PID1 – PTB-containing, cubilin and LRP1-interacting protein in Homo sapiens

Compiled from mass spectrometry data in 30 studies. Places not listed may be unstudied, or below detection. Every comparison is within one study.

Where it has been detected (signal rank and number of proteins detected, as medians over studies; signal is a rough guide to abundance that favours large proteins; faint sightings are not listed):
• femoral artery [no. 810 of 3600 (1 study)]
• thoracic aorta [no. 2300 of 6800 (1 study)]
• HCA2 fibroblasts [no. 1300 of 2000 (1 study)]
• soleus muscle [no. 2300 of 5800 (1 study)]
• infrarenal aorta [no. 1600 of 2300 (1 study)]
• temporal artery [no. 2500 of 4200 (1 study)]
• articular chondrocytes [no. 3400 of 7200 (1 study)]
• DKFZ-BT66 cells [no. 3300 of 5700 (1 study)]
• liver [no. 3100 of 4900 (4 studies, 2700 to 3900)]
• subcutaneous adipose tissue [no. 3300 of 4800 (2 studies, 2700 to 3800)]
• hepatocytes [no. 3500 of 5100 (1 study)]
• cultured breast cell line [no. 4100 of 6900 (1 study)]
• hepatic stellate cells [no. 4100 of 6400 (1 study)]
• pancreatic tumor [no. 5000 of 7600 (1 study)]
• HFFF-TERT fibroblasts (Homo sapiens with human cytomegalovirus) [no. 4900 of 7300 (1 study)]
• lentoid bodies [no. 5400 of 8700 (1 study)]

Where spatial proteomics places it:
• cytosol [NCI-H727 cells]
• golgi apparatus (UniProt gives cytoplasm) [SGBS adipocytes]

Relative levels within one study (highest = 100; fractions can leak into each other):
• stromal vascular fraction 100, white adipose tissue 42, adipocytes 39

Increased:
• 10-week cortical organoids differentiated from human induced pluripotent stem cells vs human induced pluripotent stem cells (UCLiOO017-A-1 line) | cortical organoids (IDMA medium) vs undifferentiated iPSCs | quantified only in IDMA organoid (n=3)
• proliferative early-passage human IMR90 lung fibroblasts | Inflachromene (5 days) vs untreated | quantified only in Inflachromene (n=3)
• proliferative early-passage human IMR90 lung fibroblasts | hydrogen peroxide (2 h, lysed 24 h later) vs untreated | 3× (n=3)
• human Ff-I01 iPSCs differentiated into hepatocyte-like cells in 2D culture | day 11 of differentiation vs day 0 iPSCs | 2× (n=3)
• human Ff-I01 iPSCs differentiated into hepatocyte-like cells in 2D culture | day 13 of differentiation vs day 0 iPSCs | 8.4× (n=3)
• human Ff-I01 iPSCs differentiated into hepatocyte-like cells in 2D culture | day 17 of differentiation vs day 0 iPSCs | 32× (n=2)
• human Ff-I01 iPSCs differentiated into hepatocyte-like cells in 2D culture | day 21 of differentiation vs day 0 iPSCs | 11× (n=3)
• human KGN granulosa tumor cells | 50 µM forskolin (24 h) vs ethanol solvent control | 1.9× (n=3)

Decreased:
• human induced pluripotent stem cells 201B7 vs human dermal fibroblasts HDF1388 in culture | iPSC 201B7 vs parental dermal fibroblasts | quantified only in Fibroblasts (n=3)
• infrarenal abdominal aorta tissue from human adults | aneurysm tissue without thrombus vs control aorta | quantified only in Control aorta (n=5)
• immortalized human KM155C25 skeletal muscle satellite cells | differentiation day 1 (24 h) vs proliferating myoblasts (day -1) | 1.5× (n=3)
• immortalized human KM155C25 skeletal muscle satellite cells | differentiation day 2 (48 h) vs proliferating myoblasts (day -1) | 2.1× (n=3)
• immortalized human KM155C25 skeletal muscle satellite cells | differentiation day 3 (72 h) vs proliferating myoblasts (day -1) | 2.8× (n=3)
• immortalized human KM155C25 skeletal muscle satellite cells | differentiation day 4 (96 h) vs proliferating myoblasts (day -1) | 3.5× (n=3)
• formalin-fixed paraffin-embedded liver tissue from patients with hepatocellular carcinoma | lymphocyte-rich hepatocellular carcinoma vs adjacent normal tissue | 5.1× (n=13)
• early-stage non-small cell lung cancer tumours | large cell carcinoma vs adenocarcinoma | 1.5× (n=22)
• early-stage non-small cell lung cancer tumours | large cell neuroendocrine carcinoma vs adenocarcinoma | 1.5× (n=10)
• in vitro differentiated human SGBS adipocytes | rosiglitazone vs DMSO (8 days) | 3.5× (n=3)
• in vitro differentiated human SGBS adipocytes | 10 µM TBBPA vs DMSO (8 days) | 2× (n=4)
• in vitro differentiated human SGBS adipocytes | 10 µM TBBPS vs DMSO (8 days) | 4.1× (n=4)
• in vitro differentiated human SGBS adipocytes | 10 µM TCBPA vs DMSO (8 days) | 1.9× (n=4)
• in vitro differentiated human SGBS adipocytes | 10 µM TCBPS vs DMSO (8 days) | 2.2× (n=4)

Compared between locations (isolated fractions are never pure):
• Homo sapiens | primary adipocytes vs stromal vascular fraction | 2.6× lower (n=7)
• Homo sapiens | whole adipose tissue vs stromal vascular fraction | 2.3× lower (n=7)

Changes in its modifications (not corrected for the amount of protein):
• S247 phosphorylation (Q7Z2X4): human RPE-1 retinal pigment epithelial cells | DYRK1A(WT)-SFB overexpression vs parental | 2.8× higher (n=4)
• S247 phosphorylation (Q7Z2X4): human RPE-1 retinal pigment epithelial cells | kinase-dead DYRK1A(K188R)-SFB vs wild-type DYRK1A-SFB overexpression | 2.2× lower (n=4)